GST4 (Glutathione S-transferase 4), Zea mays

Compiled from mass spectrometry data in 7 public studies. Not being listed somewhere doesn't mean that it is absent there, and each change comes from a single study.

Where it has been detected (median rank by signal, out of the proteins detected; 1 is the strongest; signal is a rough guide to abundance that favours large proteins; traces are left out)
* root: rank 70 of 1000 (3 studies, 53 to 540)
* leaf: rank 110 of 1500 (1 study)
* root (Zea mays with Herbaspirillum seropedicae): rank 100 of 1000 (1 study)
* callus: rank 320 of 1400 (1 study)

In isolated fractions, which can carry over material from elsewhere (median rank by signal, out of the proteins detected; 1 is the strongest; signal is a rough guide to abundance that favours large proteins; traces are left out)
* root apoplast, apoplastic fluid: rank 18 of 1200 (1 study)

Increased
* callus induced from immature embryo (one month) vs immature embryo, in callus induced in culture from immature zygotic embryos of maize Tuxpeño VS-535 vs immature zygotic embryos of maize Tuxpeño VS-535: quantified only in Callus from immature (n=3)
* callus induced from mature embryo (one month) vs mature embryo, in callus induced in culture from mature zygotic embryos of maize Tuxpeño VS-535 vs mature zygotic embryos of maize Tuxpeño VS-535: 8.8x (n=3)
* drought (10 days) vs well-watered, in inbred B73, in RuBisCO-depleted leaf extracts of maize inbred B73: 2.3x (n=3)
* Herbaspirillum seropedicae HRC54 inoculation vs uninoculated, in roots of maize seedlings (var. Dekalb 7815) grown in CaCl2 solution: 2x (n=3)

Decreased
* PEG osmotic stress vs control in tolerant line, in leaves of popcorn maize seedlings of the osmotic-tolerant inbred line 1824-2: 5.4x (n=3)
* PEG osmotic stress vs control in sensitive line, in leaves of popcorn maize seedlings of the osmotic-sensitive inbred line 1877-3: 1.9x (n=3)